# Chlorocebus sabaeus A0A0D9S037 – SERPIN domain-containing protein

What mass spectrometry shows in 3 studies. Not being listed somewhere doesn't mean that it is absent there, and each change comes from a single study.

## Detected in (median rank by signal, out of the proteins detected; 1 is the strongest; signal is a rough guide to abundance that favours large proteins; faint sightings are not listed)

• Vero E6 cells	no. 2300 of 6100 (1 study)
• Vero E6 cells (Chlorocebus sabaeus with Severe acute respiratory syndrome coronavirus 2)	no. 2300 of 5200 (2 studies, 2100 to 2500)
• COS-7 cells	no. 4300 of 7900 (1 study)